# FNDC3B (Fibronectin type III domain containing 3B), Chlorocebus sabaeus

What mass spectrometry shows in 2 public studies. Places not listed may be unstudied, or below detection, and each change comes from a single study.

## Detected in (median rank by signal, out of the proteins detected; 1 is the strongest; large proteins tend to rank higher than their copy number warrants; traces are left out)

• Vero E6 cells	#2200 of 6100 (1 study)
• COS-7 cells	#3100 of 7900 (1 study)
• Vero E6 cells (Chlorocebus sabaeus with Severe acute respiratory syndrome coronavirus 2)	#3000 of 6100 (1 study)

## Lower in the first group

• Vero E6 African green monkey kidney cells | SARS-CoV-2 infection (24 h) vs mock | 1.4x (n=3)